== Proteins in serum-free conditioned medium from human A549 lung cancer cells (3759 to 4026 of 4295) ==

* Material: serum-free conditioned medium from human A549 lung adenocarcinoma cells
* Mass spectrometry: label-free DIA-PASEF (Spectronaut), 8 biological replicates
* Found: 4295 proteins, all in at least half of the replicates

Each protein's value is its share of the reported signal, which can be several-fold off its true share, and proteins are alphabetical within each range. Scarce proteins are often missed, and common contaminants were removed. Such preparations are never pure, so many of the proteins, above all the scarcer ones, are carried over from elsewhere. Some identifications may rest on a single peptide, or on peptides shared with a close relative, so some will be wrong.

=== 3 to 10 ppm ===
* ABCF3, ATP-binding cassette sub-family F member 3 [Q9NUQ8]
* ACCS, 1-aminocyclopropane-1-carboxylate synthase-like protein 1 [Q96QU6]
* ACSL4, Long-chain-fatty-acid--CoA ligase 4 [O60488] — annotated in: mitochondrion and peroxisome
* ACYP2, Acylphosphatase-2 [P14621]
* ADAM19, Disintegrin and metalloproteinase domain-containing protein 19 [Q9H013] — annotated in: membrane
* ADAMTSL4, ADAMTS-like protein 4 [Q6UY14] — annotated in: secreted and extracellular space
* AFF4, AF4/FMR2 family member 4 [Q9UHB7] — annotated in: nucleus and chromosome
* AHCTF1, Protein ELYS [Q8WYP5] — annotated in: cytoplasm and nucleus
* AIF1L, Allograft inflammatory factor 1-like [Q9BQI0] — annotated in: cytoplasm and cytoskeleton
* ANKRD28, Serine/threonine-protein phosphatase 6 regulatory ankyrin repeat subunit A [O15084] — annotated in: nucleus and nucleoplasm
* ANPEP, Aminopeptidase N [P15144] — annotated in: cell membrane
* AP3S1, AP-3 complex subunit sigma-1 [Q92572] — annotated in: Golgi and cytoplasmic vesicle membrane
* ARFGAP3, ADP-ribosylation factor GTPase-activating protein 3 [Q9NP61] — annotated in: cytoplasm and Golgi
* ARFGEF1, Brefeldin A-inhibited guanine nucleotide-exchange protein 1 [Q9Y6D6] — annotated in: cytoplasm and perinuclear region
* ARHGAP5, Rho GTPase-activating protein 5 [Q13017] — annotated in: cytoplasm and cell membrane
* ARHGEF11, Rho guanine nucleotide exchange factor 11 [O15085] — annotated in: cytoplasm and membrane
* ARHGEF18, Rho guanine nucleotide exchange factor 18 [Q6ZSZ5] — annotated in: cytoplasm and cytoskeleton
* ARID1A, AT-rich interactive domain-containing protein 1A [O14497] — annotated in: nucleus
* ARRB1, Beta-arrestin-1 [P49407] — annotated in: cytoplasm and nucleus
* ASAP1, Arf-GAP with SH3 domain, ANK repeat and PH domain-containing protein 1 [Q9ULH1] — annotated in: cytoplasm and membrane
* ATE1, Arginyl-tRNA--protein transferase 1 [O95260] — annotated in: nucleus and cytoplasm
* ATF2, Cyclic AMP-dependent transcription factor ATF-2 [P15336] — annotated in: nucleus and cytoplasm
* ATF6, Cyclic AMP-dependent transcription factor ATF-6 alpha [P18850] — annotated in: endoplasmic reticulum and Golgi
* ATL2, Atlastin-2 [Q8NHH9] — annotated in: endoplasmic reticulum
* ATP5IF1, ATPase inhibitor, mitochondrial [Q9UII2] — annotated in: mitochondrion
* ATP6V0C, V-type proton ATPase 16 kDa proteolipid subunit c [P27449] — annotated in: cytoplasmic vesicle and clathrin-coated vesicle membrane
* AUP1, Lipid droplet-regulating VLDL assembly factor AUP1 [Q9Y679] — annotated in: endoplasmic reticulum and lipid droplet
* BORCS5, BLOC-1-related complex subunit 5 [Q969J3] — annotated in: lysosome
* BORCS6, BLOC-1-related complex subunit 6 [Q96GS4] — annotated in: lysosome
* CASP7, Caspase-7 [P55210] — annotated in: cytoplasm and cytosol
* CC2D1A, Coiled-coil and C2 domain-containing protein 1A [Q6P1N0] — annotated in: cytoplasm and nucleus
* CC2D1B, Coiled-coil and C2 domain-containing protein 1B [Q5T0F9] — annotated in: nucleus
* CCNT1, Cyclin-T1 [O60563] — annotated in: nucleus
* CD302, CD302 antigen [Q8IX05] — annotated in: membrane and cell projection
* CDC42EP4, Cdc42 effector protein 4 [Q9H3Q1] — annotated in: endomembrane system and cytoplasm
* CDK5, Cyclin-dependent kinase 5 [Q00535] — annotated in: cytoplasm and nucleus
* CDK7, Cyclin-dependent kinase 7 [P50613] — annotated in: nucleus and cytoplasm
* CDKN2AIP, CDKN2A-interacting protein [Q9NXV6] — annotated in: nucleus and nucleoplasm
* CEP43, Centrosomal protein 43 [O95684] — annotated in: cytoplasm and cytoskeleton
* CFAP298, Cilia- and flagella-associated protein 298 [P57076] — annotated in: cytoplasm and cytoskeleton
* CFAP36, Cilia- and flagella-associated protein 36 [Q96G28] — annotated in: nucleus and cytoplasm
* CHRDL2, Chordin-like protein 2 [Q6WN34] — annotated in: secreted and cytoplasm
* CLMN, Calmin [Q96JQ2] — annotated in: membrane
* CLPX, ATP-dependent clpX-like chaperone, mitochondrial [O76031] — annotated in: mitochondrion
* CNOT10, CCR4-NOT transcription complex subunit 10 [Q9H9A5] — annotated in: cytoplasm and nucleus
* COG1, Conserved oligomeric Golgi complex subunit 1 [Q8WTW3] — annotated in: Golgi
* COMMD9, COMM domain-containing protein 9 [Q9P000] — annotated in: nucleus and cytoplasmic vesicle
* CPM, Carboxypeptidase M [P14384] — annotated in: cell membrane
* CREB1, Cyclic AMP-responsive element-binding protein 1 [P16220] — annotated in: nucleus
* CRNKL1, Crooked neck-like protein 1 [Q9BZJ0] — annotated in: nucleus
* CSNK1G1, Casein kinase I isoform gamma-1 [Q9HCP0] — annotated in: cytoplasm
* CTU2, Cytoplasmic tRNA 2-thiolation protein 2 [Q2VPK5] — annotated in: cytoplasm
* CUSTOS, Protein CUSTOS [Q96C57] — annotated in: nucleus
* DAZ2/DAZ4/DAZ1/…, Deleted in azoospermia protein 2 [Q13117] — annotated in: cytoplasm and nucleus
* DNAJC17, DnaJ homolog subfamily C member 17 [Q9NVM6] — annotated in: cytoplasm and nucleus
* DST, Dystonin [Q03001] — annotated in: cytoplasm and cytoskeleton
* DUS3L, tRNA-dihydrouridine(47) synthase [NAD(P)(+)]-like [Q96G46]
* ECE1, Endothelin-converting enzyme 1 [P42892] — annotated in: cell membrane
* EED, Polycomb protein EED [O75530] — annotated in: nucleus and chromosome
* EHBP1, EH domain-binding protein 1 [Q8NDI1] — annotated in: cytoplasm and membrane
* EIF1AY, Eukaryotic translation initiation factor 1A, Y-chromosomal [O14602] — annotated in: cytoplasm
* ERBB2, Receptor tyrosine-protein kinase erbB-2 [P04626] — annotated in: cell membrane and cell projection
* EXOC4, Exocyst complex component 4 [Q96A65] — annotated in: midbody and midbody ring
* FADD, FAS-associated death domain protein [Q13158] — annotated in: cytoplasm
* FAM169A, Soluble lamin-associated protein of 75 kDa [Q9Y6X4] — annotated in: nucleus
* FBXO2, F-box only protein 2 [Q9UK22] — annotated in: cytoplasm and microsome membrane
* FHIP2A, FHF complex subunit HOOK interacting protein 2A [Q5W0V3]
* FKBP15, FK506-binding protein 15 [Q5T1M5] — annotated in: cytoplasm and cell projection
* FNBP1L, Formin-binding protein 1-like [Q5T0N5] — annotated in: cytoplasm and cytoskeleton
* FNBP4, Formin-binding protein 4 [Q8N3X1]
* FRG1, Protein FRG1 [Q14331] — annotated in: nucleus and cajal body
* GABPB1, GA-binding protein subunit beta-1 [Q06547] — annotated in: nucleus
* GAPDHS, Glyceraldehyde-3-phosphate dehydrogenase, testis-specific [O14556] — annotated in: cytoplasm
* GATAD2B, Transcriptional repressor p66-beta [Q8WXI9] — annotated in: nucleus and chromosome
* GCA, Grancalcin [P28676] — annotated in: cytoplasm and cytoplasmic granule membrane
* GFER, FAD-linked sulfhydryl oxidase ALR [P55789] — annotated in: mitochondrion and cytoplasm
* GIMAP7, GTPase IMAP family member 7 [Q8NHV1] — annotated in: lipid droplet and cytoplasm
* GJA1, Gap junction alpha-1 protein [P17302] — annotated in: cell membrane and cell junction
* GOLGA4, Golgin subfamily A member 4 [Q13439] — annotated in: cytoplasm and Golgi
* GOLGA5, Golgin subfamily A member 5 [Q8TBA6] — annotated in: Golgi
* GOSR2, Golgi SNAP receptor complex member 2 [O14653] — annotated in: Golgi and endoplasmic reticulum
* GPATCH11, G patch domain-containing protein 11 [Q8N954] — annotated in: chromosome and centromere
* GPNMB, Transmembrane glycoprotein NMB [Q14956] — annotated in: cell membrane and melanosome membrane
* H1-0, Histone H1.0 [P07305] — annotated in: nucleus and chromosome
* HDHD2, Haloacid dehalogenase-like hydrolase domain-containing protein 2 [Q9H0R4]
* HDHD3, Haloacid dehalogenase-like hydrolase domain-containing protein 3 [Q9BSH5]
* HECTD1, E3 ubiquitin-protein ligase HECTD1 [Q9ULT8]
* HMGA2, High mobility group protein HMGI-C [P52926] — annotated in: nucleus
* HMGN5, High mobility group nucleosome-binding domain-containing protein 5 [P82970] — annotated in: nucleus
* HSBP1, Heat shock factor-binding protein 1 [O75506] — annotated in: nucleus
* IFT20, Intraflagellar transport protein 20 homolog [Q8IY31] — annotated in: Golgi and cytoplasm
* IGF1R, Insulin-like growth factor 1 receptor [P08069] — annotated in: cell membrane
* IGF2BP2, Insulin-like growth factor 2 mRNA-binding protein 2 [Q9Y6M1] — annotated in: nucleus and cytoplasm
* INPP4B, Inositol polyphosphate 4-phosphatase type II [O15327]
* INTS14, Integrator complex subunit 14 [Q96SY0] — annotated in: nucleus
* INTS3, Integrator complex subunit 3 [Q68E01] — annotated in: nucleus and cytoplasm
* IPO8, Importin-8 [O15397] — annotated in: cytoplasm and nucleus
* IREB2, Iron-responsive element-binding protein 2 [P48200] — annotated in: cytoplasm
* IRF3, Interferon regulatory factor 3 [Q14653] — annotated in: cytoplasm and nucleus
* ISCA1, Iron-sulfur cluster assembly 1 homolog, mitochondrial [Q9BUE6] — annotated in: mitochondrion
* ISOC2, Isochorismatase domain-containing protein 2 [Q96AB3] — annotated in: cytoplasm and nucleus
* ISY1, Pre-mRNA-splicing factor ISY1 homolog [Q9ULR0] — annotated in: nucleus
* ITFG2, KICSTOR complex protein ITFG2 [Q969R8] — annotated in: lysosome
* JUND, Transcription factor JunD [P17535] — annotated in: nucleus
* KAT7, Histone acetyltransferase KAT7 [O95251] — annotated in: nucleus and chromosome
* KCNAB2, Voltage-gated potassium channel subunit beta-2 [Q13303] — annotated in: cytoplasm and membrane
* KIF11, Kinesin-like protein KIF11 [P52732] — annotated in: cytoplasm and cytoskeleton
* KIF15, Kinesin-like protein KIF15 [Q9NS87] — annotated in: cytoplasm and cytoskeleton
* LIG3, DNA ligase 3 [P49916] — annotated in: mitochondrion and nucleus
* LLPH, Protein LLP homolog [Q9BRT6] — annotated in: nucleus and nucleolus
* LRG1, Leucine-rich alpha-2-glycoprotein [P02750] — annotated in: secreted
* LTN1, E3 ubiquitin-protein ligase listerin [O94822] — annotated in: cytoplasm and cytosol
* MAGI3, Membrane-associated guanylate kinase, WW and PDZ domain-containing protein 3 [Q5TCQ9] — annotated in: cell membrane and cell junction
* MAP1A, Microtubule-associated protein 1A [P78559] — annotated in: cytoplasm and cytoskeleton
* MAPKAPK3, MAP kinase-activated protein kinase 3 [Q16644] — annotated in: nucleus and cytoplasm
* MAX, Protein max [P61244] — annotated in: nucleus and cell projection
* MBP, Myelin basic protein [P02686] — annotated in: myelin membrane and nucleus
* MCAT, Malonyl-CoA-acyl carrier protein transacylase, mitochondrial [Q8IVS2] — annotated in: mitochondrion
* MECP2, Methyl-CpG-binding protein 2 [P51608] — annotated in: nucleus
* MFF, Mitochondrial fission factor [Q9GZY8] — annotated in: mitochondrion and peroxisome
* MGME1, Mitochondrial genome maintenance exonuclease 1 [Q9BQP7] — annotated in: mitochondrion
* MGMT, Methylated-DNA--protein-cysteine methyltransferase [P16455] — annotated in: nucleus
* MICALL2, MICAL-like protein 2 [Q8IY33] — annotated in: cell membrane and cell junction
* MKLN1, Muskelin [Q9UL63] — annotated in: cytoplasm and cytosol
* MLST8, Target of rapamycin complex subunit LST8 [Q9BVC4] — annotated in: lysosome and cytoplasm
* MLYCD, Malonyl-CoA decarboxylase, mitochondrial [O95822] — annotated in: cytoplasm and mitochondrion
* MMP1, Interstitial collagenase [P03956] — annotated in: secreted and extracellular space
* MORC4, MORC family CW-type zinc finger protein 4 [Q8TE76] — annotated in: nucleus
* MORF4L1, Mortality factor 4-like protein 1 [Q9UBU8] — annotated in: nucleus
* MRPS27, Small ribosomal subunit protein mS27 [Q92552] — annotated in: cytoplasm and mitochondrion
* MTMR6, Phosphatidylinositol-3,5-bisphosphate 3-phosphatase MTMR6 [Q9Y217] — annotated in: cytoplasm and endoplasmic reticulum
* MTOR, Serine/threonine-protein kinase mTOR [P42345] — annotated in: lysosome and endoplasmic reticulum
* MYBBP1A, Myb-binding protein 1A [Q9BQG0] — annotated in: cytoplasm and nucleus
* NANP, N-acylneuraminate-9-phosphatase [Q8TBE9]
* NAXD, ATP-dependent (S)-NAD(P)H-hydrate dehydratase [Q8IW45] — annotated in: mitochondrion
* NCEH1, Neutral cholesterol ester hydrolase 1 [Q6PIU2] — annotated in: cell membrane and microsome
* NDUFA8, NADH dehydrogenase [ubiquinone] 1 alpha subcomplex subunit 8 [P51970] — annotated in: mitochondrion
* NDUFS1, NADH-ubiquinone oxidoreductase 75 kDa subunit, mitochondrial [P28331] — annotated in: mitochondrion
* NDUFV2, NADH dehydrogenase [ubiquinone] flavoprotein 2, mitochondrial [P19404] — annotated in: mitochondrion
* NEDD1, Protein NEDD1 [Q8NHV4] — annotated in: cytoplasm and cytoskeleton
* NFIC, Nuclear factor 1 C-type [P08651] — annotated in: nucleus
* NFXL1, NF-X1-type zinc finger protein NFXL1 [Q6ZNB6] — annotated in: membrane
* NHP2, H/ACA ribonucleoprotein complex subunit 2 [Q9NX24] — annotated in: nucleus and nucleolus
* NHSL1, NHS-like protein 1 [Q5SYE7]
* NIFK, MKI67 FHA domain-interacting nucleolar phosphoprotein [Q9BYG3] — annotated in: nucleus and nucleolus
* NOL10, Nucleolar protein 10 [Q9BSC4] — annotated in: nucleus and nucleolus
* NUDT14, Uridine diphosphate glucose pyrophosphatase NUDT14 [O95848] — annotated in: cytoplasm
* NUDT18, 8-oxo-dGDP phosphatase NUDT18 [Q6ZVK8]
* NUP153, Nuclear pore complex protein Nup153 [P49790] — annotated in: nucleus and nuclear pore complex
* NUP35, Nucleoporin NUP35 [Q8NFH5] — annotated in: nucleus and nuclear pore complex
* NUP43, Nucleoporin Nup43 [Q8NFH3] — annotated in: chromosome and centromere
* OCLN, Occludin [Q16625] — annotated in: cell membrane and cell junction
* ORC2, Origin recognition complex subunit 2 [Q13416] — annotated in: nucleus
* OSBP2, Oxysterol-binding protein 2 [Q969R2] — annotated in: membrane and cytoplasmic vesicle
* OSBPL9, Oxysterol-binding protein-related protein 9 [Q96SU4] — annotated in: late endosome membrane and Golgi
* OXCT1, Succinyl-CoA:3-ketoacid coenzyme A transferase 1, mitochondrial [P55809] — annotated in: mitochondrion
* PCDH12, Protocadherin-12 [Q9NPG4] — annotated in: cell membrane and cell junction
* PDCD2L, Programmed cell death protein 2-like [Q9BRP1]
* PDGFC, Platelet-derived growth factor C [Q9NRA1] — annotated in: cytoplasm and cytosol
* PDIA5, Protein disulfide-isomerase A5 [Q14554] — annotated in: endoplasmic reticulum
* PES1, Pescadillo homolog [O00541] — annotated in: nucleus and nucleolus
* PHF14, PHD finger protein 14 [O94880] — annotated in: nucleus and chromosome
* PI4K2A, Phosphatidylinositol 4-kinase type 2-alpha [Q9BTU6] — annotated in: Golgi and membrane raft
* PINX1, PIN2/TERF1-interacting telomerase inhibitor 1 [Q96BK5] — annotated in: nucleus and nucleolus
* PIP4K2C, Phosphatidylinositol 5-phosphate 4-kinase type-2 gamma [Q8TBX8] — annotated in: endoplasmic reticulum and cytoplasm
* PLA2G4A, Cytosolic phospholipase A2 [P47712] — annotated in: cytoplasm and Golgi
* PLXND1, Plexin-D1 [Q9Y4D7] — annotated in: cell membrane and cell projection
* POLR2C, DNA-directed RNA polymerase II subunit RPB3 [P19387] — annotated in: nucleus
* POP1, Ribonucleases P/MRP protein subunit POP1 [Q99575] — annotated in: nucleus and nucleolus
* PPFIBP1, Liprin-beta-1 [Q86W92] — annotated in: cytoplasm and cell cortex
* PPP1R18, Phostensin [Q6NYC8] — annotated in: cytoplasm and cytoskeleton
* PRKACB, cAMP-dependent protein kinase catalytic subunit beta [P22694] — annotated in: cytoplasm and cell membrane
* PRPF6, Pre-mRNA-processing factor 6 [O94906] — annotated in: nucleus and nucleoplasm
* PRRC2B, Protein PRRC2B [Q5JSZ5]
* PUM2, Pumilio homolog 2 [Q8TB72] — annotated in: cytoplasm and cytoplasmic granule
* RAB11FIP5, Rab11 family-interacting protein 5 [Q9BXF6] — annotated in: cytoplasm and recycling endosome membrane
* RABGAP1, Rab GTPase-activating protein 1 [Q9Y3P9] — annotated in: cytoplasm and cytosol
* RANBP6, Ran-binding protein 6 [O60518] — annotated in: cytoplasm and nucleus
* RAP1A, Ras-related protein Rap-1A [P62834] — annotated in: cell membrane and cytoplasm
* RAPH1, Ras-associated and pleckstrin homology domains-containing protein 1 [Q70E73] — annotated in: cell membrane and cell projection
* RAVER1, Ribonucleoprotein PTB-binding 1 [Q8IY67] — annotated in: nucleus and cytoplasm
* RBM7, RNA-binding protein 7 [Q9Y580] — annotated in: nucleus and nucleoplasm
* RBPJ, Recombining binding protein suppressor of hairless [Q06330] — annotated in: nucleus and cytoplasm
* RCL1, RNA 3'-terminal phosphate cyclase-like protein [Q9Y2P8] — annotated in: nucleus and nucleolus
* REEP5, Receptor expression-enhancing protein 5 [Q00765] — annotated in: endoplasmic reticulum and sarcoplasmic reticulum membrane
* RIOX2, Ribosomal oxygenase 2 [Q8IUF8] — annotated in: nucleus and nucleolus
* RMC1, Regulator of MON1-CCZ1 complex [Q96DM3] — annotated in: lysosome and late endosome membrane
* RNASEH2C, Ribonuclease H2 subunit C [Q8TDP1] — annotated in: nucleus
* RNF2, E3 ubiquitin-protein ligase RING2 [Q99496] — annotated in: nucleus and cytoplasm
* RNF7, RING-box protein 2 [Q9UBF6] — annotated in: cytoplasm and nucleus
* RPS4Y1, Small ribosomal subunit protein eS4, Y isoform 1 [P22090]
* RTF2, Replication termination factor 2 [Q9BY42] — annotated in: chromosome
* RWDD1, RWD domain-containing protein 1 [Q9H446]
* SAMHD1, Deoxynucleoside triphosphate triphosphohydrolase SAMHD1 [Q9Y3Z3] — annotated in: nucleus and chromosome
* SARG, Specifically androgen-regulated gene protein [Q9BW04] — annotated in: cytoplasm
* SCAF1, Splicing factor, arginine/serine-rich 19 [Q9H7N4] — annotated in: nucleus
* SDE2, Splicing regulator SDE2 [Q6IQ49] — annotated in: nucleus and cytoplasm
* SDHB, Succinate dehydrogenase [ubiquinone] iron-sulfur subunit, mitochondrial [P21912] — annotated in: mitochondrion
* SEC61B, Protein transport protein Sec61 subunit beta [P60468] — annotated in: endoplasmic reticulum
* SEMA3F, Semaphorin-3F [Q13275] — annotated in: secreted
* SEMA4D, Semaphorin-4D [Q92854] — annotated in: cell membrane
* SERF2, Small EDRK-rich factor 2 [P84101]
* SH3GLB1, Endophilin-B1 [Q9Y371] — annotated in: cytoplasm and Golgi
* SH3GLB2, Endophilin-B2 [Q9NR46] — annotated in: cytoplasm
* SIPA1, Signal-induced proliferation-associated protein 1 [Q96FS4] — annotated in: nucleus and cytoplasm
* SLC38A2, Sodium-coupled neutral amino acid symporter 2 [Q96QD8] — annotated in: cell membrane
* SMARCD3, SWI/SNF-related matrix-associated actin-dependent regulator of chromatin subfamily D member 3 [Q6STE5] — annotated in: nucleus
* SMG9, Nonsense-mediated mRNA decay factor SMG9 [Q9H0W8]
* SMN1, Survival motor neuron protein [Q16637] — annotated in: nucleus and gem
* SNF8, Vacuolar-sorting protein SNF8 [Q96H20] — annotated in: cytoplasm and endosome membrane
* SNRPGP15/SNRPG, Putative small nuclear ribonucleoprotein G-like protein 15 [A8MWD9] — annotated in: nucleus
* SNX17, Sorting nexin-17 [Q15036] — annotated in: cytoplasm and early endosome
* SPATA20, Spermatogenesis-associated protein 20 [Q8TB22] — annotated in: secreted
* SPATS2, Spermatogenesis-associated serine-rich protein 2 [Q86XZ4] — annotated in: cytoplasm
* SPIN1, Spindlin-1 [Q9Y657] — annotated in: nucleus and nucleolus
* SRGAP2, SLIT-ROBO Rho GTPase-activating protein 2 [O75044] — annotated in: cell membrane and cell projection
* SRPRB, Signal recognition particle receptor subunit beta [Q9Y5M8] — annotated in: endoplasmic reticulum
* SRRM1, Serine/arginine repetitive matrix protein 1 [Q8IYB3] — annotated in: nucleus
* ST6GAL1, Beta-galactoside alpha-2,6-sialyltransferase 1 [P15907] — annotated in: Golgi and secreted
* STEEP1, STING ER exit protein [Q9H5V9] — annotated in: cytoplasm and endoplasmic reticulum
* STK10, Serine/threonine-protein kinase 10 [O94804] — annotated in: cell membrane
* STX6, Syntaxin-6 [O43752] — annotated in: Golgi and recycling endosome membrane
* SUDS3, Sin3 histone deacetylase corepressor complex component SDS3 [Q9H7L9] — annotated in: nucleus
* SUSD2, Sushi domain-containing protein 2 [Q9UGT4] — annotated in: cell membrane
* TAF6L, TAF6-like RNA polymerase II p300/CBP-associated factor-associated factor 65 kDa subunit 6L [Q9Y6J9] — annotated in: nucleus
* TBC1D10B, TBC1 domain family member 10B [Q4KMP7] — annotated in: cytoplasm and cell membrane
* TGFBR2, TGF-beta receptor type-2 [P37173] — annotated in: cell membrane and membrane raft
* TGFBR3, Transforming growth factor beta receptor type 3 [Q03167] — annotated in: cell membrane and secreted
* THADA, tRNA (32-2'-O)-methyltransferase regulator THADA [Q6YHU6]
* THOC7, THO complex subunit 7 [Q6I9Y2] — annotated in: cytoplasm and nucleus
* THYN1, Thymocyte nuclear protein 1 [Q9P016] — annotated in: nucleus
* TIMELESS, Protein timeless homolog [Q9UNS1] — annotated in: nucleus and chromosome
* TM9SF2, Transmembrane 9 superfamily member 2 [Q99805] — annotated in: endosome membrane and Golgi
* TMA16, Translation machinery-associated protein 16 [Q96EY4] — annotated in: nucleus
* TMEM165, Putative divalent cation/proton antiporter TMEM165 [Q9HC07] — annotated in: Golgi
* TMPRSS11F, Transmembrane protease serine 11F [Q6ZWK6] — annotated in: membrane
* TOE1, Target of EGR1 protein 1 [Q96GM8] — annotated in: nucleus and nucleolus
* TRIO, Triple functional domain protein [O75962] — annotated in: cytoplasm and cell projection
* TRIR, Telomerase RNA component interacting RNase [Q9BQ61]
* TRMT1, tRNA (guanine(26)-N(2))-dimethyltransferase [Q9NXH9] — annotated in: mitochondrion and nucleus
* U2SURP, U2 snRNP-associated SURP motif-containing protein [O15042] — annotated in: nucleus
* UBL7, Ubiquitin-like protein 7 [Q96S82]
* UQCRB, Cytochrome b-c1 complex subunit 7 [P14927] — annotated in: mitochondrion
* UQCRC2, Cytochrome b-c1 complex subunit 2, mitochondrial [P22695] — annotated in: mitochondrion
* USP28, Ubiquitin carboxyl-terminal hydrolase 28 [Q96RU2] — annotated in: nucleus and nucleoplasm
* USP48, Ubiquitin carboxyl-terminal hydrolase 48 [Q86UV5] — annotated in: cytoplasm and nucleus
* UTP25, U3 small nucleolar RNA-associated protein 25 homolog [Q68CQ4] — annotated in: nucleus and nucleolus
* UXT, Protein UXT [Q9UBK9] — annotated in: cytoplasm and nucleus
* VPS13C, Intermembrane lipid transfer protein VPS13C [Q709C8] — annotated in: mitochondrion and lipid droplet
* VPS16, Vacuolar protein sorting-associated protein 16 homolog [Q9H269] — annotated in: late endosome membrane and lysosome
* VPS51, Vacuolar protein sorting-associated protein 51 homolog [Q9UID3] — annotated in: Golgi and recycling endosome
* WARS2, Tryptophan--tRNA ligase, mitochondrial [Q9UGM6] — annotated in: mitochondrion
* WASHC2A, WASH complex subunit 2A [Q641Q2] — annotated in: early endosome membrane and cell membrane
* WASHC3, WASH complex subunit 3 [Q9Y3C0] — annotated in: early endosome
* WASHC4, WASH complex subunit 4 [Q2M389] — annotated in: early endosome
* WDR26, WD repeat-containing protein 26 [Q9H7D7] — annotated in: cytoplasm and nucleus
* WDR75, WD repeat-containing protein 75 [Q8IWA0] — annotated in: nucleus and nucleolus
* WFS1, Wolframin [O76024] — annotated in: endoplasmic reticulum and cytoplasmic vesicle
* WRNIP1, ATPase WRNIP1 [Q96S55] — annotated in: nucleus and cytoplasm
* XAB2, Pre-mRNA-splicing factor SYF1 [Q9HCS7] — annotated in: nucleus
* XYLT1, Xylosyltransferase 1 [Q86Y38] — annotated in: Golgi and secreted
* YES1, Tyrosine-protein kinase Yes [P07947] — annotated in: cell membrane and cytoplasm
* YJU2, Splicing factor YJU2 [Q9BW85] — annotated in: nucleus
* ZC3H13, Zinc finger CCCH domain-containing protein 13 [Q5T200] — annotated in: nucleus and nucleoplasm
* ZC3HAV1L, Zinc finger CCCH-type antiviral protein 1-like [Q96H79]
* ZNF45, Zinc finger protein 45 [Q02386] — annotated in: nucleus
* ZNF609, Zinc finger protein 609 [O15014] — annotated in: nucleus
* ZNF660, Zinc finger protein 660 [Q6AZW8] — annotated in: nucleus